Title: Proteome of monoclonal antibody-producing CHO-K1 cells in serum-free suspension culture at 37 °C (1 to 404 of 4447)

Chinese hamster ovary (CHO-K1) cells engineered to secrete a monoclonal antibody were grown in serum-free medium in shake flasks at the normal physiological temperature of 37 °C. They served as the unshifted control in a study of lowering culture temperature, a step used in biopharmaceutical manufacturing to prolong viability and improve product quality. Whole-cell lysates were digested and analysed by label-free LC-MS/MS.

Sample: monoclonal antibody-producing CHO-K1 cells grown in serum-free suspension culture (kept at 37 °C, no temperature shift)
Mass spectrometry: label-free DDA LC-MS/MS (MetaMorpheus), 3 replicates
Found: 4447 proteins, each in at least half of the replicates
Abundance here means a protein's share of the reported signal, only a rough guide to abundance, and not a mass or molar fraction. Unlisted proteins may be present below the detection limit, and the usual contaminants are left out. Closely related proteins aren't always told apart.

gene	protein	share (%)
HSPA5	Endoplasmic reticulum chaperone BiP	2.2
I79_022682	Annexin	1.3
I79_003765	Protein disulfide-isomerase A3	1
I79_004880	Pyruvate kinase	0.79
Hsp90b1	Endoplasmin	0.77
Anxa1	Annexin	0.77
I79_013848	Elongation factor 2	0.62
I79_007616	Protein disulfide-isomerase A6	0.62
I79_004663	Cytoplasmic dynein 1 heavy chain 1	0.51
LOC100773511	Peptidyl-prolyl cis-trans isomerase	0.44
Aldoa	Fructose-bisphosphate aldolase	0.42
I79_021027	Filamin-A	0.41
I79_020107	Hypoxia up-regulated protein 1	0.4
I79_015376	Plectin	0.37
I79_020676	phosphopyruvate hydratase	0.36
H671_3g9525	Calreticulin	0.35
Pdia4	Protein disulfide-isomerase A4	0.33
Ppib	Peptidyl-prolyl cis-trans isomerase	0.32
Cct3	T-complex protein 1 subunit gamma	0.32
I79_022400	Nucleolin	0.32
I79_021710	Serpin H1	0.31
Flnb	Filamin-B	0.31
Vim	Vimentin	0.3
Cct5	T-complex protein 1 subunit epsilon	0.3
I79_023145	Myosin-9	0.29
I79_013474	ATP synthase subunit beta	0.29
Fasn	Fatty acid synthase	0.29
I79_002954	Peroxiredoxin-1	0.29
I79_016627	60S ribosomal protein L18	0.28
I79_009786	T-complex protein 1 subunit alpha	0.28
I79_010729	Clathrin heavy chain	0.27
Lrpprc	Leucine rich pentatricopeptide repeat containing	0.27
Tkt	Transketolase	0.27
Rps8	40S ribosomal protein S8	0.26
I79_011398	60 kDa heat shock protein, mitochondrial	0.24
I79_004411	Heterogeneous nuclear ribonucleoproteins A2/B1	0.24
I79_007263	Malate dehydrogenase	0.24
Cct2	T-complex protein 1 subunit beta	0.24
I79_006244	Galectin	0.24
Uba1	Ubiquitin-like modifier-activating enzyme 1	0.23
I79_004665	Heat shock protein HSP 90-alpha	0.23
I79_017480	L-lactate dehydrogenase	0.22
I79_009616	Lamin-A/C	0.22
I79_011006	Small ribosomal subunit protein RACK1	0.22
I79_001228	Large ribosomal subunit protein uL10	0.22
Pa2g4	Proliferation-associated 2G4	0.21
I79_008982	ADP/ATP translocase	0.21
I79_002575	CAD protein	0.21
I79_018157	Glutathione S-transferase	0.21
Hadha	enoyl-CoA hydratase	0.21
Aco2	Aconitate hydratase, mitochondrial	0.2
Cct6a	T-complex protein 1 subunit zeta	0.2
I79_003116	Staphylococcal nuclease domain-containing protein	0.2
I79_022927	Putative heterogeneous nuclear ribonucleoprotein A1-like protein 3	0.2
Cfl1	Cofilin-1	0.2
Phgdh	D-3-phosphoglycerate dehydrogenase	0.2
Park7	protein deglycase	0.19
I79_020709	Heterogeneous nuclear ribonucleoprotein K	0.19
I79_002748	Eukaryotic initiation factor 4A-I	0.19
I79_002180	Vinculin	0.19
Myh10	Myosin heavy chain 10	0.18
I79_008088	Heat shock protein HSP 90-beta	0.18
Hdlbp	High density lipoprotein binding protein	0.18
Aars1	Alanine--tRNA ligase	0.18
Rpn1	Dolichyl-diphosphooligosaccharide--protein glycosyltransferase subunit 1	0.18
Gdi2	Rab GDP dissociation inhibitor	0.18
I79_021800	Heat shock cognate 71 kDa protein	0.17
Rpl3	Large ribosomal subunit protein uL3	0.17
I79_002399	protein disulfide-isomerase	0.17
Cat	Catalase	0.17
I79_020113	40S ribosomal protein S25	0.17
Ddx3x	RNA helicase	0.17
I79_023445	6-phosphogluconate dehydrogenase, decarboxylating	0.17
Rps3a	Small ribosomal subunit protein eS1	0.17
I79_004057	Alpha-actinin-1	0.17
Ganab	Neutral alpha-glucosidase AB	0.16
I79_020377	60S ribosomal protein L29	0.16
I79_016187	Nuclear migration protein nudC	0.16
I79_026021	14-3-3 protein epsilon	0.16
I79_020389	Spectrin alpha chain, brain	0.16
I79_019739	Stress-induced-phosphoprotein 1	0.16
I79_023682	Cornifin-A	0.16
Ddx5	Probable ATP-dependent RNA helicase DDX5	0.16
I79_009139	Stress-70 protein, mitochondrial	0.15
I79_017852	Small ribosomal subunit protein uS4	0.15
Mthfd1	C-1-tetrahydrofolate synthase, cytoplasmic	0.15
I79_010564	Microtubule-associated protein 1B	0.15
Clic1	Chloride intracellular channel protein	0.15
I79_002244	Nucleoprotein TPR	0.15
Tagln2	Transgelin	0.15
I79_000778	T-complex protein 1 subunit theta	0.15
I79_022646	Succinate dehydrogenase [ubiquinone] flavoprotein subunit, mitochondrial	0.15
I79_012486	Phosphoglycerate kinase	0.15
LONP1	Lon protease homolog, mitochondrial	0.15
I79_007989	Farnesyl pyrophosphate synthase	0.15
I79_001876	Ribosome-binding protein 1	0.15
I79_022378	Ras GTPase-activating-like protein IQGAP1	0.15
Phb	Prohibitin	0.15
H671_8g19533	T-complex protein 1 subunit eta	0.15
LOC100753142	10 kDa heat shock protein, mitochondrial	0.15
I79_024324	glutathione transferase	0.15
I79_018721	Elongation factor 1-delta	0.15
I79_022895	60S ribosomal protein L23a	0.15
I79_005451	Annexin	0.14
I79_000086	proline--tRNA ligase	0.14
Ahcy	Adenosylhomocysteinase	0.14
Got2	Aspartate aminotransferase	0.14
I79_000212	60S ribosomal protein L13	0.14
Itgb1	Integrin beta	0.14
Got1	Aspartate aminotransferase	0.14
Ywhaz	14-3-3 protein zeta/delta	0.14
I79_010649	E3 SUMO-protein ligase RanBP2	0.14
I79_000779	T-complex protein 1 subunit theta	0.14
I79_017443	Cytoskeleton-associated protein 4	0.14
I79_024805	Reticulocalbin-3	0.14
Pitrm1	Presequence protease, mitochondrial	0.13
I79_017912	Nuclear mitotic apparatus protein 1	0.13
I79_004260	Aldehyde dehydrogenase, mitochondrial	0.13
Sfxn3	Sidoreflexin	0.13
I79_001227	Translational activator GCN1	0.13
Mdh1	Malate dehydrogenase	0.13
Eftud2	116 kDa U5 small nuclear ribonucleoprotein component	0.13
Pcbp1	Poly(rC)-binding protein 1	0.13
Gart	Trifunctional purine biosynthetic protein adenosine-3	0.13
Rpl8	Large ribosomal subunit protein uL2	0.13
I79_002199	Proteasome subunit alpha type-7	0.13
I79_003356	Aspartate--tRNA ligase, cytoplasmic	0.13
Iars1	isoleucine--tRNA ligase	0.13
Mthfd1l	formate--tetrahydrofolate ligase	0.13
I79_017563	Small ribosomal subunit protein uS10	0.12
I79_005005	Proliferating cell nuclear antigen	0.12
I79_002670	Cullin-associated NEDD8-dissociated protein 1	0.12
I79_007777	Leucine-rich repeat-containing protein 59	0.12
I79_019955	Polyadenylate-binding protein	0.12
Arhgdia	Rho GDP-dissociation inhibitor 1	0.12
I79_013489	Citrate synthase	0.12
LOC100772005	ATPase family AAA domain-containing protein 3	0.12
Ecpas	Ecm29 proteasome adaptor and scaffold	0.12
I79_016134	Moesin	0.12
Acat1	Acetyl-CoA acetyltransferase, mitochondrial	0.12
LOC100771164	GTP-binding nuclear protein Ran	0.12
Serpinb1	Leukocyte elastase inhibitor	0.12
I79_010782	40S ribosomal protein S16	0.12
I79_016750	Elongation factor 1-gamma	0.12
I79_007391	ATP synthase subunit alpha, mitochondrial	0.12
Cse1l	Exportin-2	0.12
I79_021140	Cytochrome b5	0.11
H671_1g1638	Tropomyosin alpha-1 chain-like protein	0.11
I79_001428	Prohibitin-2	0.11
Elp1	Elongator complex protein 1	0.11
Usp5	Ubiquitin carboxyl-terminal hydrolase	0.11
Sf3b3	Splicing factor 3B subunit 3	0.11
I79_008693	Histone H1.3	0.11
Rps11	Small ribosomal subunit protein uS17	0.11
I79_007374	Titin	0.11
I79_006060	RNA helicase	0.11
Akr1b1	Aldo-keto reductase family 1 member B1	0.11
I79_025636	UDP-glucose 6-dehydrogenase	0.11
Lgals1	Galectin	0.11
I79_016857	40S ribosomal protein S4	0.11
I79_015556	Phosphoglycerate kinase	0.11
I79_008041	Tropomyosin alpha-3 chain	0.11
Psmb4	Proteasome subunit beta	0.11
I79_005692	Importin subunit beta-1	0.11
H671_8g19416	Serine-threonine kinase receptor-associated protein	0.11
RTCB	RNA-splicing ligase RtcB homolog	0.11
I79_011286	Microtubule-associated protein	0.11
I79_001345	peptidylprolyl isomerase	0.11
I79_004454	Programmed cell death 6-interacting protein	0.1
Eif2s3	protein-synthesizing GTPase	0.1
Rps2	Small ribosomal subunit protein uS5	0.1
Eif4g1	Eukaryotic translation initiation factor 4 gamma 1	0.1
I79_012882	Macrophage-capping protein	0.1
Eif5a	Eukaryotic translation initiation factor 5A	0.1
Vdac2	Voltage-dependent anion-selective channel protein 2	0.1
I79_008476	protein disulfide-isomerase	0.1
I79_011666	14-3-3 protein beta/alpha	0.1
Ddb1	DNA damage-binding protein 1	0.1
Rplp2	Large ribosomal subunit protein P2	0.1
I79_013165	ATP-binding cassette sub-family F member 1	0.1
Cap1	Adenylyl cyclase-associated protein	0.1
I79_006739	60S ribosomal protein L4	0.1
I79_003485	U5 small nuclear ribonucleoprotein 200 kDa helicase	0.1
I79_018809	Heterogeneous nuclear ribonucleoprotein M	0.1
Shmt2	Serine hydroxymethyltransferase	0.1
I79_002075	Heat shock protein 105 kDa	0.1
I79_013731	Myb-binding protein 1A	0.099
LOC100765914	Nucleoside diphosphate kinase	0.099
LOC100765627	Nucleoside diphosphate kinase	0.098
Rnh1	Ribonuclease inhibitor	0.098
I79_010919	Spectrin beta chain, brain 1	0.098
I79_006363	Heterogeneous nuclear ribonucleoprotein U	0.097
I79_003354	DNA helicase	0.096
I79_006979	Myoferlin	0.096
I79_003415	Phosphoglycerate mutase 1	0.096
I79_008802	26S proteasome regulatory subunit 7	0.096
I79_011747	Synaptic vesicle membrane protein VAT-1-like	0.094
Eif2s1	Eukaryotic translation initiation factor 2 subunit 1	0.094
I79_013268	Cytosol aminopeptidase	0.094
I79_003123	Calumenin	0.093
I79_006430	HECT-type E3 ubiquitin transferase	0.093
I79_017505	Laminin subunit beta-1	0.093
I79_014850	Poly [ADP-ribose] polymerase	0.093
Copa	Coatomer subunit alpha	0.093
Ssb	Lupus La protein	0.092
Mcm4	DNA replication licensing factor MCM4	0.092
Cndp2	Cytosolic non-specific dipeptidase	0.091
Akr1a1	Aldo-keto reductase family 1 member A1	0.091
I79_002708	phosphoribosylformylglycinamidine synthase	0.091
I79_018906	Prostaglandin reductase 1	0.091
I79_017439	Triosephosphate isomerase	0.091
MTAP	S-methyl-5'-thioadenosine phosphorylase	0.09
I79_000383	Importin-5	0.089
I79_009045	Ran-specific GTPase-activating protein	0.089
I79_009199	Polypyrimidine tract-binding protein 1	0.088
I79_018788	DNA topoisomerase 2	0.088
Myl6	Myosin light polypeptide 6	0.088
Ctsd	Cathepsin D	0.088
LOC100761102	Isocitrate dehydrogenase	0.087
Septin2	Septin-2	0.087
Rpl10a	Ribosomal protein	0.087
Anxa5	Annexin	0.087
LOC113833490	Large ribosomal subunit protein uL6	0.087
Mcm2	DNA replication licensing factor MCM2	0.087
I79_012132	Talin-1	0.086
I79_007392	ATP synthase subunit alpha, mitochondrial	0.086
Rps23	Small ribosomal subunit protein uS12	0.086
Pebp1	Phosphatidylethanolamine-binding protein 1	0.086
I79_021716	40S ribosomal protein S3	0.086
Nsfl1c	NSFL1 cofactor p47	0.086
I79_011865	2-oxoglutarate dehydrogenase complex component E1	0.086
Actb	Actin, cytoplasmic 1	0.085
I79_017931	Probable inactive allantoicase	0.085
I79_011700	ATP-citrate synthase	0.085
I79_012448	Triosephosphate isomerase	0.085
Plaa	Phospholipase A-2-activating protein	0.085
Eif2s2	Eukaryotic translation initiation factor 2 subunit 2	0.085
I79_013857	Thimet oligopeptidase	0.084
I79_013090	Myosin-Vb	0.084
Hnrnpc	Heterogeneous nuclear ribonucleoprotein C-like 1-like isoform 5	0.084
I79_021170	Plastin-3	0.084
Sf3b1	Splicing factor 3B subunit 1	0.084
Nop2	NOP2 nucleolar protein	0.084
I79_017672	Solute carrier family 25 member 3	0.084
I79_004352	Heterogeneous nuclear ribonucleoprotein A/B	0.083
I79_003570	Isocitrate dehydrogenase	0.083
Canx	Calnexin	0.083
Mcm5	DNA replication licensing factor MCM5	0.083
Dhx30	ATP-dependent RNA helicase DHX30	0.082
I79_004785	Septin-9	0.082
Dlat	Acetyltransferase component of pyruvate dehydrogenase complex	0.081
Sf3a1	Splicing factor 3 subunit 1	0.081
Tufm	Elongation factor Tu	0.081
I79_010854	MICOS complex subunit MIC60	0.081
Atic	Bifunctional purine biosynthesis protein ATIC	0.081
Cavin1	Caveolae associated protein 1	0.081
I79_002702	Large ribosomal subunit protein uL24	0.081
I79_000735	Coatomer subunit beta'	0.08
I79_007174	Splicing factor, proline-and glutamine-rich	0.08
S100a6	Protein S100	0.08
Mapre1	Microtubule-associated protein RP/EB family member 1	0.08
Copg1	Coatomer subunit gamma	0.08
Fh	Fumarate hydratase, mitochondrial	0.08
I79_011272	Cytochrome b-c1 complex subunit 1, mitochondrial	0.079
I79_017225	DNA replication licensing factor MCM3	0.079
Ddx17	RNA helicase	0.079
I79_017545	Serine/threonine-protein phosphatase 2A 65 kDa regulatory subunit A alpha isoform	0.079
Gpd2	Glycerol-3-phosphate dehydrogenase	0.079
Gss	Glutathione synthetase	0.078
I79_013666	Small ribosomal subunit protein uS11	0.078
I79_006054	Hexokinase-1	0.078
Psmd12	26S proteasome non-ATPase regulatory subunit 12	0.078
Psmd6	26S proteasome non-ATPase regulatory subunit 6	0.078
I79_006047	Inorganic pyrophosphatase	0.077
Psmb5	Proteasome subunit beta	0.077
Dld	Dihydrolipoyl dehydrogenase	0.077
Prmt1	type I protein arginine methyltransferase	0.077
I79_011073	Lysosome-associated membrane glycoprotein 1	0.076
I79_016450	Valine--tRNA ligase	0.076
Gstm3	Glutathione S-transferase	0.075
I79_015375	Plectin-1	0.075
IMPDH2	Inosine-5'-monophosphate dehydrogenase 2	0.075
I79_001396	DNA helicase	0.075
LOC100760000	acetyl-CoA C-acetyltransferase	0.075
Ttll12	Tubulin tyrosine ligase like 12	0.075
Syncrip	Heterogeneous nuclear ribonucleoprotein Q	0.075
Ezr	Ezrin	0.075
Gfm1	Elongation factor G, mitochondrial	0.074
I79_003599	Chondroitin sulfate proteoglycan 4	0.074
Csrp1	Cysteine and glycine-rich protein 1	0.074
I79_014432	F-actin-capping protein subunit beta	0.074
I79_000157	HECT-type E3 ubiquitin transferase	0.074
I79_024971	26S proteasome non-ATPase regulatory subunit 1	0.073
I79_004283	P-type Ca(2+) transporter	0.073
Aifm1	Apoptosis inducing factor mitochondria associated 1	0.073
Arcn1	Coatomer subunit delta	0.073
I79_008649	T-complex protein 1 subunit delta	0.073
I79_015397	DNA topoisomerase I	0.073
I79_023340	4F2 cell-surface antigen heavy chain	0.072
I79_003884	RNA helicase	0.072
Nop56	Nucleolar protein 56	0.071
Abce1	ATP binding cassette subfamily E member 1	0.071
I79_009378	Pyruvate dehydrogenase E1 component subunit beta, mitochondrial	0.071
I79_002071	Solute carrier family 2, facilitated glucose transporter member 9	0.071
I79_017809	26S proteasome non-ATPase regulatory subunit 2	0.071
I79_025070	S-(hydroxymethyl)glutathione dehydrogenase	0.071
I79_016100	DnaJ homolog subfamily B member 11	0.07
I79_004104	UDP-glucose:glycoprotein glucosyltransferase 1	0.07
Cdc37	Hsp90 co-chaperone Cdc37	0.07
Qars1	glutamine--tRNA ligase	0.07
I79_018582	Hsc70-interacting protein	0.07
Gnb1	Guanine nucleotide-binding protein G(I)/G(S)/G(T) subunit beta-1	0.069
I79_019367	Heterogeneous nuclear ribonucleoprotein D0	0.069
Ddost	Dolichyl-diphosphooligosaccharide--protein glycosyltransferase 48 kDa subunit	0.069
I79_017016	Epoxide hydrolase 1	0.069
I79_004125	Heterogeneous nuclear ribonucleoprotein A3	0.069
I79_006852	6-phosphofructokinase	0.068
I79_007683	ATP-binding cassette sub-family F member 2	0.068
Hsd17b10	3-hydroxyacyl-CoA dehydrogenase type-2	0.067
I79_014791	Large ribosomal subunit protein uL11	0.067
Kars1	Lysine--tRNA ligase	0.067
I79_006608	Mesencephalic astrocyte-derived neurotrophic factor	0.067
I79_000987	60S ribosomal protein L12	0.066
I79_021698	Heat shock cognate 71 kDa protein	0.066
I79_001650	Ras-related C3 botulinum toxin substrate 1	0.066
I79_003928	Sidoreflexin	0.066
I79_019488	Non-POU domain-containing octamer-binding protein	0.066
I79_005097	Inositol-3-phosphate synthase 1	0.066
I79_012085	Chloride intracellular channel protein	0.066
LOC100760824	ATP synthase subunit gamma	0.065
EIF3C	Eukaryotic translation initiation factor 3 subunit C	0.065
Prdx5	Peroxiredoxin-5	0.065
I79_005851	Glucosidase 2 subunit beta	0.065
I79_000083	isoleucine--tRNA ligase	0.065
Ppp2r1b	Protein phosphatase 2 scaffold subunit Abeta	0.065
I79_008315	26S proteasome regulatory subunit 8	0.065
LOC100773531	NADH-cytochrome b5 reductase	0.065
Scp2	Sterol carrier protein 2	0.064
Tars1	threonine--tRNA ligase	0.064
Coro1b	Coronin	0.064
Atp5pd	ATP synthase subunit d, mitochondrial	0.063
I79_011259	Insulin-like growth factor 2 mRNA-binding protein 2	0.063
I79_003809	EH domain-containing protein 4	0.063
I79_017147	Large ribosomal subunit protein eL14	0.063
Ctps1	CTP synthase	0.063
I79_011923	Small ribosomal subunit protein uS15	0.063
ctsz	cathepsin X	0.063
SARS1	Serine--tRNA ligase, cytoplasmic	0.062
I79_010870	Glycyl-tRNA synthetase	0.062
I79_022974	Heat shock cognate 71 kDa protein	0.062
I79_022277	Nuclease-sensitive element-binding protein 1	0.062
I79_009588	Hepatoma-derived growth factor	0.062
I79_008220	Far upstream element-binding protein 2	0.061
I79_014171	Eukaryotic initiation factor 4A-III	0.061
I79_019322	40S ribosomal protein S12	0.061
I79_014020	Nucleosome assembly protein 1-like 1	0.061
I79_023163	Large ribosomal subunit protein eL34	0.061
I79_002546	Trifunctional enzyme subunit beta, mitochondrial	0.06
Fkbp11	peptidylprolyl isomerase	0.06
I79_010472	Nuclear pore complex protein Nup93	0.06
I79_007819	Leukotriene A-4 hydrolase	0.06
Dpysl2	Dihydropyrimidinase-related protein 2	0.06
Hmgcs1	Hydroxymethylglutaryl-CoA synthase	0.06
I79_020971	Nucleophosmin	0.06
Fkbp10	peptidylprolyl isomerase	0.06
I79_019105	26S protease regulatory subunit S10B	0.06
I79_008099	tRNA (cytosine(34)-C(5))-methyltransferase	0.059
Erp29	Endoplasmic reticulum resident protein 29	0.059
Pck2	phosphoenolpyruvate carboxykinase (GTP)	0.059
Ddx23	RNA helicase	0.059
Pdap1	28 kDa heat- and acid-stable phosphoprotein	0.059
I79_004332	Heat shock 70 kDa protein 4	0.059
LOC100760352	Serpin B6	0.059
Trap1	Heat shock protein 75 kDa, mitochondrial	0.059
I79_012005	Mitochondrial import receptor subunit TOM70	0.059
I79_009897	Uncharacterized protein C20orf135-like	0.059
I79_009544	Laminin subunit gamma-1	0.059
Ndufs1	NADH-ubiquinone oxidoreductase 75 kDa subunit, mitochondrial	0.059
I79_002033	Alpha-2-macroglobulin receptor-associated protein	0.059
I79_006238	Kinectin	0.058
LOC100762888	Tubulin alpha chain	0.058
I79_006097	Utrophin	0.058
Dctn2	Dynactin subunit 2	0.058
I79_003042	CD44 antigen	0.058
I79_021569	RNA helicase	0.058
Arf3	ADP-ribosylation factor	0.058
Wars1	Tryptophan--tRNA ligase, cytoplasmic	0.057
Rpl15	Ribosomal protein L15	0.057
Cttn	Cortactin	0.057
I79_010618	40S ribosomal protein S19	0.057
I79_012386	rRNA 2'-O-methyltransferase fibrillarin	0.057
Sh3bgrl	SH3 domain-binding glutamic acid-rich-like protein	0.057
I79_008472	Cancer-associated gene 1 protein-like	0.057
I79_012015	60S ribosomal protein L7a	0.056
Eif3g	Eukaryotic translation initiation factor 3 subunit G	0.056
Psme3	Proteasome activator complex subunit 3	0.056
Rps15a	Small ribosomal subunit protein uS8	0.056
I79_019099	Fermitin family-like 2	0.056
Ak3	GTP:AMP phosphotransferase AK3, mitochondrial	0.056
I79_022285	Succinate dehydrogenase [ubiquinone] iron-sulfur subunit, mitochondrial	0.056
I79_013776	Coatomer subunit beta	0.055
I79_004954	Insulin-degrading enzyme	0.055
I79_006860	Sodium/potassium-transporting ATPase subunit alpha	0.055
I79_006897	Tyrosine--tRNA ligase	0.055

Endoplasmic reticulum chaperones and folding enzymes rank at the very top: BiP, protein disulfide-isomerases A3, A4 and A6, endoplasmin, calreticulin and hypoxia up-regulated protein 1. This fits cells under a heavy secretory load from antibody production. Glycolytic enzymes such as pyruvate kinase, aldolase, enolase and lactate dehydrogenase are also prominent, as expected for fast-growing cultured cells.